TRIM47 – E3 ubiquitin-protein ligase TRIM47 in Homo sapiens [Q96LD4] (entries 1 to 222 of 444)

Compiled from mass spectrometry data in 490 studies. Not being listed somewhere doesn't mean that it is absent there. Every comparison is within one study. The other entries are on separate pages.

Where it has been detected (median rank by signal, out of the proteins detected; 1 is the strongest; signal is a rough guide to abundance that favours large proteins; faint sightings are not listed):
EBC-1 cells [no. 200 of 7100 (1 study)]
A549-ACE2 cells (Homo sapiens with Severe acute respiratory syndrome-related coronavirus) [no. 510 of 5700 (1 study)]
epithelial cells [no. 410 of 2900 (1 study)]
midbrain organoids [no. 780 of 6300 (1 study)]
fibroblasts [no. 690 of 4700 (3 studies, 320 to 2600)]
HCCLM3 cells [no. 910 of 5800 (1 study)]
synovial membrane [no. 1100 of 7000 (1 study)]
Panc 10.05 cells [no. 1200 of 5500 (1 study)]
A549-ACE2 cells (Homo sapiens with Severe acute respiratory syndrome coronavirus 2) [no. 1200 of 6000 (2 studies, 520 to 1900)]
liver sinusoidal endothelial cells [no. 1400 of 6800 (1 study)]
EA.hy926 cells [no. 1500 of 7900 (2 studies, 1200 to 1700)]
articular chondrocytes [no. 1400 of 7200 (1 study)]
metastatic pancreatic ductal adenocarcinoma tumor [no. 1400 of 7000 (1 study)]
A549 cells (Homo sapiens with Simian adenovirus Y25 with Severe acute respiratory syndrome coronavirus 2) [no. 1400 of 6400 (1 study)]
A549-ACE2 cells [no. 1400 of 6000 (2 studies, 560 to 2200)]
U-87 MG cells [no. 1600 of 7400 (3 studies, 1500 to 4500)]
endothelial cells [no. 1300 of 4300 (1 study)]
glioblastoma cells [no. 1700 of 7200 (3 studies, 1500 to 5200)]
endothelial colony forming cells [no. 1900 of 8300 (1 study)]
A549 cells (Homo sapiens with Human adenovirus C serotype 5) [no. 1600 of 5600 (1 study)]
A-498 cells [no. 1500 of 5300 (2 studies, 1400 to 1700)]
SK-BR-3 cells [no. 1600 of 5700 (2 studies, 690 to 2500)]
dermis [no. 1100 of 2500 (2 studies, 410 to 1700)]
A375R cells [no. 1600 of 5600 (1 study)]
tumor [no. 1700 of 6200 (1 study)]
A549 cells (Homo sapiens with Severe acute respiratory syndrome coronavirus 2) [no. 1400 of 4100 (4 studies, 1100 to 1900)]
OE33 cells [no. 1700 of 5500 (1 study)]
LM2 cells [no. 2000 of 7400 (1 study)]
cartilage chondrocytes [no. 1300 of 3100 (1 study)]
GAMG cells [no. 1900 of 7000 (2 studies, 1300 to 2500)]
dermal lymphatic endothelial cells [no. 1600 of 4600 (1 study)]
LM3 cells [no. 1700 of 5300 (1 study)]
cultured adipocytes [no. 1800 of 6000 (1 study)]
SCC13 cells [no. 1600 of 4400 (1 study)]
aortic valve [no. 1500 of 3800 (1 study)]
A549 cells [no. 1900 of 6300 (26 studies, middle half 1700 to 2200)]
SNU-C5 cells (Homo sapiens with Escherichia coli) [no. 2300 of 9100 (1 study)]
circulating osteoprogenitor cells [no. 1300 of 2900 (1 study)]
SW1990 cells [no. 2100 of 7000 (1 study)]
low-grade serous ovarian carcinoma cell lines [no. 1800 of 5500 (1 study)]
occipital artery [no. 1600 of 4200 (1 study)]
thoracic aorta [no. 2100 of 6800 (1 study)]
Panc-1 cells [no. 1900 of 5900 (7 studies, 1100 to 2600)]
MDA-MB-231-LM2 cells [no. 1900 of 5600 (1 study)]
MD55A3 cells [no. 2200 of 7700 (1 study)]
A549 cells (Homo sapiens with Influenza A virus) [no. 2100 of 7100 (4 studies, 1500 to 3100)]
jejunal enterocytes [no. 2000 of 6200 (1 study)]
temporal artery [no. 1700 of 4200 (1 study)]
SW480 and SW620 cells [no. 1600 of 3700 (1 study)]
PANC-1 and stellate cell co-culture [no. 1200 of 2200 (1 study)]
differentiated neural progenitor cells [no. 2000 of 5900 (1 study)]
A431 cells [no. 2300 of 7900 (1 study)]
SNU-C5 cells [no. 2300 of 8000 (1 study)]
kidney tubulointerstitium [no. 2200 of 6800 (1 study)]
jejunal enteroids [no. 2200 of 6700 (1 study)]
pancreatic tumor [no. 2400 of 8200 (2 studies, 2400 to 2500)]
U251 cells [no. 2000 of 5400 (3 studies, 2000 to 3900)]
glioblastoma tumor [no. 1500 of 3100 (1 study)]
BT-549 cells [no. 2300 of 7200 (2 studies, 2200 to 2400)]
jejunal mucosa [no. 2200 of 6400 (1 study)]
internal thoracic artery endothelial cells [no. 1500 of 3000 (1 study)]
microglia [no. 2400 of 7200 (1 study)]
carotid atherosclerotic plaque [no. 1900 of 4400 (1 study)]
Hep3B2.1-7 cells [no. 2300 of 6600 (1 study)]
cultured cancer cells [no. 2600 of 8300 (1 study)]
melanoma [no. 2400 of 7300 (3 studies, 1300 to 3300)]
HPAF-II cells [no. 2000 of 4900 (1 study)]
HepG2 cells [no. 2300 of 6400 (18 studies, middle half 2000 to 3000)]
DU145 cells [no. 2300 of 6200 (2 studies, 2200 to 2300)]
cultured breast cell line [no. 2400 of 6900 (1 study)]
pancreatic cancer cells [no. 2300 of 6300 (1 study)]
glioma stem cells [no. 2500 of 7000 (3 studies, 2400 to 5000)]
monocyte-derived macrophages [no. 2200 of 5700 (4 studies, 1200 to 3900)]
fibroblasts (Homo sapiens with Murine respirovirus) [no. 2600 of 7300 (1 study)]
HUVEC-CS cells [no. 2300 of 5900 (1 study)]
ECRF24 cells [no. 1700 of 3300 (1 study)]
skin [no. 2100 of 5000 (4 studies, 1900 to 3200)]
hippocampus [no. 2200 of 5300 (1 study)]
MDA-MB-468 cells [no. 2400 of 6200 (4 studies, 1700 to 2900)]
NCI-H1650 cells [no. 1800 of 3300 (1 study)]
Capan-2 cells [no. 2100 of 4900 (1 study)]
LN-229 cells [no. 1600 of 2900 (1 study)]
osteoblasts [no. 2600 of 7100 (1 study)]
MDA-MB-415 cells [no. 2000 of 4000 (1 study)]
intestinal epithelial cell monolayers [no. 2300 of 5500 (1 study)]
MEL202 R625G-DEG cells [no. 2800 of 7900 (1 study)]
pancreatic islets [no. 2100 of 4700 (1 study)]
lung [no. 2700 of 7300 (4 studies, 2200 to 3200)]
iPSC-derived retinal pigment epithelium [no. 2700 of 7600 (1 study)]
synovial fibroblasts [no. 2400 of 6000 (1 study)]
LPS141 cells [no. 2600 of 6600 (1 study)]
HCT116 cells [no. 2400 of 5700 (29 studies, middle half 2200 to 2900)]
epidermis [no. 1600 of 2400 (2 studies, 1300 to 1800)]
exocrine pancreas parenchyma [no. 2400 of 5900 (1 study)]
VL-17A cells [no. 2500 of 6100 (1 study)]
renal proximal tubular epithelial cells (Homo sapiens with BK polyomavirus) [no. 2800 of 7500 (1 study)]
A549-hACE2 cells (Homo sapiens with Severe acute respiratory syndrome coronavirus 2) [no. 2600 of 6700 (1 study)]
limbal epithelial stem cells [no. 2000 of 4100 (1 study)]
ReN-derived astrocytes [no. 1500 of 2300 (1 study)]
infrarenal aorta [no. 1500 of 2300 (1 study)]
PC-3 cells [no. 2600 of 6400 (9 studies, middle half 2400 to 2900)]
brain microvascular endothelial cells [no. 2200 of 4900 (5 studies, 1600 to 4900)]
H441 cells [no. 2800 of 7700 (2 studies, 2800 to 2900)]
bronchial epithelial cells [no. 2400 of 5500 (1 study)]
skin fibroblasts [no. 2200 of 4400 (3 studies, 610 to 5200)]
AsPC-1 cells [no. 2400 of 5300 (2 studies, 2300 to 2500)]
HUVEC [no. 2800 of 7500 (4 studies, 2200 to 3500)]
HaCaT cells [no. 3000 of 8400 (3 studies, 2000 to 3500)]
SK-MEL-28 cells [no. 3400 of 11000 (1 study)]
MM.1S cells [no. 2700 of 6800 (5 studies, 1700 to 3100)]
colon submucosa/wall [no. 1800 of 3000 (1 study)]
A549 cells (Homo sapiens with Influenza B virus) [no. 2400 of 5300 (1 study)]
anterior lens capsule [no. 2400 of 5500 (1 study)]
pancreatic cancer cell lines [no. 1900 of 3500 (1 study)]
enteroids [no. 2600 of 6300 (1 study)]
lung microvascular endothelial cells [no. 2200 of 4600 (1 study)]
fibroblasts (Homo sapiens with human cytomegalovirus) [no. 2700 of 6600 (1 study)]
bronchial epithelial cells (Homo sapiens with Severe acute respiratory syndrome coronavirus 2) [no. 2400 of 5400 (1 study)]
SNU-423 cells [no. 2700 of 6600 (1 study)]
HPAC cells [no. 2600 of 6100 (1 study)]
bronchial epithelial cells (Homo sapiens with Severe acute respiratory syndrome-related coronavirus) [no. 2400 of 5400 (1 study)]
1321N1 cells [no. 3400 of 11000 (1 study)]
blood outgrowth endothelial cells [no. 3000 of 8300 (1 study)]
H1299 cells [no. 2900 of 7500 (2 studies, 1900 to 3900)]
CA1 region of hippocampus [no. 2500 of 5300 (1 study)]
kidney [no. 2500 of 5400 (2 studies, 2400 to 2600)]
Huh7 cells [no. 2900 of 7200 (3 studies, 2000 to 4400)]
breast [no. 2700 of 6600 (2 studies, 1800 to 3700)]
Hs 766T cells [no. 1800 of 2700 (1 study)]
macrophages [no. 2000 of 3600 (2 studies, 1700 to 2400)]
SW480 cells [no. 2900 of 7400 (6 studies, 2300 to 4800)]
craniopharyngioma [no. 2500 of 5300 (1 study)]
liver endothelial cells [no. 3100 of 8400 (1 study)]
dermal microvascular endothelial cells [no. 2800 of 6700 (2 studies, 2000 to 3500)]
anus [no. 1700 of 2600 (1 study)]
SCaBER cells [no. 2500 of 5400 (1 study)]
cardiac organoids [no. 2100 of 3700 (1 study)]
T47D cells [no. 2600 of 5600 (3 studies, 2000 to 3700)]
HFFF-TERT fibroblasts (Homo sapiens with Human betaherpesvirus 5) [no. 3000 of 7800 (1 study)]
JJN-3 cells [no. 3200 of 8400 (1 study)]
A549-hACE2 cells [no. 2800 of 6700 (1 study)]
HFFF-TERT fibroblasts [no. 2900 of 6900 (2 studies, 2600 to 3100)]
kidney tubules [no. 2400 of 5000 (1 study)]
KMS-34 cells [no. 2400 of 4700 (1 study)]
HFFF-TERT fibroblasts (Homo sapiens with human cytomegalovirus) [no. 3000 of 7300 (1 study)]
MCF10A cells [no. 3000 of 7300 (4 studies, 1500 to 4500)]
keratinocytes [no. 2300 of 4200 (3 studies, 2000 to 2600)]
renal proximal tubular epithelial cells [no. 3000 of 7500 (1 study)]
aortic endothelial cells [no. 2800 of 6100 (2 studies, 1500 to 4000)]
RPTEC/TERT1 cells [no. 1800 of 2700 (1 study)]
mesenchymal stem cells [no. 2900 of 6800 (1 study)]
HaCaT cells (Homo sapiens with Human alphaherpesvirus 1) [no. 2700 of 5800 (1 study)]
oral squamous cell carcinoma [no. 2400 of 4600 (1 study)]
ABC-1 cells [no. 2000 of 3300 (1 study)]
rectal cancer [no. 2200 of 4000 (1 study)]
umbilical vein endothelial cells [no. 2700 of 5900 (3 studies, 1400 to 3300)]
giant cell tumor of bone cells [no. 3000 of 7000 (1 study)]
EGI-1 cells [no. 2700 of 5800 (1 study)]
SK-MEL-2 cells [no. 3200 of 8000 (1 study)]
MFM223 and MDA-MB-231 cells [no. 3000 of 6900 (1 study)]
NCI-H929 cells [no. 3300 of 8500 (1 study)]
skin mast cells [no. 1900 of 2900 (1 study)]
placenta barrier model [no. 3000 of 7000 (1 study)]
lentoid bodies [no. 3300 of 8700 (1 study)]
femoral artery [no. 2200 of 3600 (1 study)]
Caki-2 cells [no. 2100 of 3300 (1 study)]
perirhinal cortex [no. 2500 of 4900 (1 study)]
lung adenocarcinoma cells [no. 3000 of 7100 (2 studies, 2800 to 3300)]
HFFF-TERT fibroblasts (Homo sapiens with Vaccinia virus) [no. 3000 of 6900 (2 studies, 2800 to 3300)]
OKF6/TERT1 cells [no. 2400 of 4100 (1 study)]
mitral valve [no. 2000 of 3000 (1 study)]
GSC456 glioblastoma stem cells [no. 3100 of 7000 (1 study)]
thyroid gland [no. 2400 of 4100 (2 studies, 1800 to 2900)]
HepAD38 cells [no. 2500 of 4400 (1 study)]
colorectal cancer organoids [no. 3000 of 6400 (1 study)]
liver spheroids [no. 2900 of 5900 (1 study)]
SK-OV-3 cells [no. 2000 of 2900 (1 study)]
cardiac endothelial cells [no. 3400 of 8400 (1 study)]
LS180 cells [no. 3900 of 11000 (1 study)]
kidney tubular epithelial cells [no. 3600 of 9200 (1 study)]
skeletal muscle myotubes [no. 2200 of 3400 (2 studies, 2100 to 2300)]
pleura [no. 2800 of 5500 (1 study)]
low-grade serous ovarian cancer cells [no. 2200 of 3400 (1 study)]
luminal progenitor cells [no. 2900 of 5800 (1 study)]
meninges [no. 2100 of 3100 (1 study)]
colon mucosa [no. 2600 of 4900 (1 study)]
SNU-387 cells [no. 3000 of 6300 (2 studies, 2700 to 3300)]
NCI-H1568 cells [no. 3200 of 7200 (1 study)]
MDA-MB-231 cells [no. 3000 of 6300 (16 studies, middle half 2100 to 3600)]
urinary bladder [no. 2600 of 4600 (1 study)]
ACHN cells [no. 2200 of 3400 (1 study)]
NCI-H660 cells [no. 3700 of 9500 (1 study)]
patient-derived tumoroids [no. 3100 of 6600 (1 study)]
pancreatic neuroendocrine neoplasm [no. 3200 of 7000 (1 study)]
pancreatic stroma [no. 2800 of 5300 (1 study)]
esophagus [no. 3000 of 5800 (3 studies, 930 to 3400)]
Hs 578T cells [no. 3000 of 5800 (1 study)]
CaOV3 cells [no. 2800 of 5000 (1 study)]
lung endothelial cells [no. 3600 of 8500 (1 study)]
MIA PaCa-2 cells [no. 3100 of 6100 (3 studies, 2700 to 3800)]
subcutaneous adipose tissue [no. 2800 of 4800 (2 studies, 1900 to 3600)]
ovarian tumor [no. 3400 of 7300 (3 studies, 3400 to 4100)]
cervical squamous cell carcinoma cells [no. 3200 of 6300 (1 study)]
JHOC-5 cells [no. 3400 of 6900 (2 studies, 3300 to 3400)]
iPSC-derived astrocytes (Homo sapiens with JC polyomavirus) [no. 3500 of 7600 (1 study)]
mesangial cells [no. 3400 of 6800 (1 study)]
HCC1937 cells [no. 2600 of 4100 (1 study)]
U2OS cells [no. 3500 of 7400 (9 studies, middle half 2700 to 4000)]
NCI-H1975 cells [no. 3600 of 7900 (1 study)]
brain [no. 3000 of 5100 (3 studies, 2200 to 3200)]
liver [no. 2800 of 4600 (2 studies, 2500 to 3200)]
heart [no. 2700 of 4200 (1 study)]
breast tumor [no. 2900 of 4700 (4 studies, 1400 to 3600)]
hepatocyte spheroids [no. 2500 of 3700 (1 study)]
CD4+ CAR-T cells [no. 3000 of 5100 (1 study)]
coronary artery endothelial cells [no. 2900 of 4700 (3 studies, 1500 to 3100)]
kidney cortex [no. 3300 of 6200 (1 study)]
SUM159PT cells [no. 3100 of 5600 (4 studies, 1100 to 3200)]
soleus muscle [no. 3200 of 5800 (1 study)]
left atrium [no. 3100 of 5300 (1 study)]
bile duct [no. 2900 of 4600 (1 study)]
kidney endothelial cells [no. 3900 of 8500 (1 study)]